# Polar metabolites in freshly isolated mouse splenic NK cells (HILIC positive mode)

Natural killer (NK) cells were purified from mouse spleen and extracted in cold methanol straight after isolation, without culture. Polar metabolites were separated by HILIC and detected in positive ion mode.

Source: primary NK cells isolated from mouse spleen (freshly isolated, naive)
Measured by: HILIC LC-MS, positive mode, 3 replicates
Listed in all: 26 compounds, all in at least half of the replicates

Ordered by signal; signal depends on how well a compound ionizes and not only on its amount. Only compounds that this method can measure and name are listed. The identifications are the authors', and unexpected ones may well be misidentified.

{"Rank": 1, "Compound": "Phosphocholine"}
{"Rank": 2, "Compound": "Choline"}
{"Rank": 3, "Compound": "Carnitine"}
{"Rank": 4, "Compound": "Betaine"}
{"Rank": 5, "Compound": "Leucine or Isoleucine"}
{"Rank": 6, "Compound": "Serine"}
{"Rank": 7, "Compound": "NAD+"}
{"Rank": 8, "Compound": "Phenylalanine"}
{"Rank": 9, "Compound": "Threonine"}
{"Rank": 10, "Compound": "Glycerophosphocholine"}
{"Rank": 11, "Compound": "Asparagine"}
{"Rank": 12, "Compound": "Valine"}
{"Rank": 13, "Compound": "Arginine"}
{"Rank": 14, "Compound": "Alanine"}
{"Rank": 15, "Compound": "CAR 3:0"}
{"Rank": 16, "Compound": "Citrulline"}
{"Rank": 17, "Compound": "Creatine"}
{"Rank": 18, "Compound": "Creatinine"}
{"Rank": 19, "Compound": "Proline"}
{"Rank": 20, "Compound": "Ornithine"}
{"Rank": 21, "Compound": "Nicotinamide"}
{"Rank": 22, "Compound": "Lysine"}
{"Rank": 23, "Compound": "Glycine"}
{"Rank": 24, "Compound": "Methionine sulfoxide"}
{"Rank": 25, "Compound": "Methionine"}
{"Rank": 26, "Compound": "Sarcosine"}

Four compounds lead with similar signals: phosphocholine, choline, carnitine and betaine. Carnitine carries long-chain fatty acids into mitochondria through the carnitine shuttle.